TCDM_04768, dihydrolipoyllysine-residue acetyltransferase, Trypanosoma cruzi [V5BFP9]

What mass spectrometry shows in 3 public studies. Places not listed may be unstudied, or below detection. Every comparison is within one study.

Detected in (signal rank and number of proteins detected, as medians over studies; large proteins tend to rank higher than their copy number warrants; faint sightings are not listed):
- cultured cells | rank 240 of 3200 (3 studies, 140 to 2200)
- cultured cells | rank 250 of 1900 (1 study)

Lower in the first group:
- Trypanosoma cruzi Sylvio X10 amastigotes purified from infected H9-C2 cardiomyocyte cultures vs Trypanosoma cruzi Sylvio X10 epimastigotes from axenic culture; amastigotes vs epimastigotes: 2.1x (n=4)
- Trypanosoma cruzi Sylvio X10 cell culture-derived trypomastigotes from infected H9-C2 cardiomyocyte cultures vs Trypanosoma cruzi Sylvio X10 epimastigotes from axenic culture; cell-derived trypomastigotes vs epimastigotes: 3.8x (n=4)